Nectin cell adhesion molecule 2 (NECTIN2), Macaca mulatta [A0A1D5R5U5]

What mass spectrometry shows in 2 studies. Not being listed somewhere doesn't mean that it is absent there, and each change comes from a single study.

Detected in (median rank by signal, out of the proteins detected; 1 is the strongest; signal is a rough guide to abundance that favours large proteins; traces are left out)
adrenal gland [#2300 of 7100 (1 study)]
lung [#2300 of 6200 (1 study)]
fallopian tube [#2800 of 6400 (1 study)]
kidney [#2800 of 5900 (1 study)]
stomach [#3000 of 6600 (1 study)]
uterus [#2700 of 4800 (1 study)]
thyroid gland [#2700 of 5000 (1 study)]
ovary [#2600 of 4400 (1 study)]
liver [#2800 of 4900 (1 study)]
pancreas [#3400 of 5300 (1 study)]
cecum [#4100 of 6500 (1 study)]
pituitary gland [#4500 of 7200 (1 study)]

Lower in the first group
gestation day 135 vs day 85 — albumin-depleted amniotic fluid from pregnant rhesus macaques — 1.6-fold (n=7)